PE P-42:4

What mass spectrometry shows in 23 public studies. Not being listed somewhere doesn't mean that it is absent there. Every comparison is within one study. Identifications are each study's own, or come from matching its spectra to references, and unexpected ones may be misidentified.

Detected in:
  blood plasma (Homo sapiens) — 4 studies
  sciatic nerve (Mus musculus) — 3 studies
  kidney (Mus musculus) — 2 studies
  retina (Mus musculus) — 2 studies
  blood plasma (Mus musculus) — 2 studies
  liver (Mus musculus) — 2 studies
  blood serum (Homo sapiens) — 1 study
  GSC 8-11 cells (Homo sapiens) — 1 study
  pancreatic cyst fluid (Homo sapiens) — 1 study
  skeletal muscle (Homo sapiens) — 1 study
  muscle (Homo sapiens) — 1 study
  BT-549 cells (Homo sapiens) — 1 study
  prostate (Homo sapiens) — 1 study
  umbilical cord blood plasma (Homo sapiens) — 1 study
  cord blood plasma (Homo sapiens) — 1 study
  frontal cortex (Homo sapiens) — 1 study
  dorsal root ganglion (Mus musculus) — 1 study
  skeletal muscle (Mus musculus) — 1 study
  heart (Mus musculus) — 1 study
  blood plasma (Rattus norvegicus) — 1 study
  supraspinatus muscle (Rattus norvegicus) — 1 study
  distal colon (Rattus norvegicus) — 1 study
  colon (Rattus norvegicus) — 1 study
  intestinal neoplasm (Rattus norvegicus) — 1 study

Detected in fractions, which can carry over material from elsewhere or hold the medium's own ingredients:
  frontal cortex, extracellular vesicles (Homo sapiens) — 1 study

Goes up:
  secondary progressive MS vs benign MS — serum of patients with multiple sclerosis — 1.8x (n=13)
  high fat diet vs control diet, in CHCHD10 S55L heterozygous mice — heart of 75-day-old mice — 2x (n=8)

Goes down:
  fish oil vs control — colon of rats — 1.6x (n=3)
  fish oil vs no fish oil, with tumor — distal colon of rats — 2.9x (n=3)
  CHCHD10 S55L mutant vs wild type, both on control diet — heart of 75-day-old mice — 1.6x (n=8)